TG 67:4

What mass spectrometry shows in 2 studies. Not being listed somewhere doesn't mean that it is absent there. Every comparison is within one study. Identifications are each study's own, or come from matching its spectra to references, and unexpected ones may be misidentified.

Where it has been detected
inguinal adipose tissue (Mus musculus) — 1 study
perigonadal adipose tissue (Mus musculus) — 1 study

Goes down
lauric acid-rich diet vs normal chow, both with vehicle — plasma of female mice with experimental autoimmune encephalomyelitis — 6.4× (n=9)